DG 18:1_20:0

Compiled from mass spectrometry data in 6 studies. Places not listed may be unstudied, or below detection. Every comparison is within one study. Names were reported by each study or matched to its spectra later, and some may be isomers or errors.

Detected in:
• blood serum (Bos taurus) [1 study]
• blood plasma (Homo sapiens) [1 study]
• heart (Mus musculus) [1 study]
• liver (Mus musculus) [1 study]
• liver tumor (Mus musculus) [1 study]

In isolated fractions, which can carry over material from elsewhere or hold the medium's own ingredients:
• SH-SY5Y cells, endolysosomes (Homo sapiens) [1 study]

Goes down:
• infarct region 3 days after ischemia/reperfusion vs sham control — left ventricle heart tissue of mice — 3.3× (n=6)
• border region 3 days after ischemia/reperfusion vs sham control — left ventricle heart tissue of mice — 2.8× (n=6)

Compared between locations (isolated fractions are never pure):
• infarct vs remote region 3 days after ischemia/reperfusion — left ventricle heart tissue of mice — 1.7× lower (n=6)